## Acyl-CoA-binding domain-containing protein 5 (ACBP5), Arabidopsis thaliana [Q8RWD9]

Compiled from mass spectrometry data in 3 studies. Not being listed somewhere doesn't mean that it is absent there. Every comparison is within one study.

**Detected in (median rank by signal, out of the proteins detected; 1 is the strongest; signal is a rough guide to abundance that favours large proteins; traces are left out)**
cell suspension culture	#3300 of 4800 (1 study)
seed	#4100 of 7800 (1 study)

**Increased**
Cvi-0 vs Col-0, imbibed seeds, polysomal fraction, in seeds of Arabidopsis thaliana accession Cvi-0 vs seeds of Arabidopsis thaliana accession Col-0: 6.1× (n=3)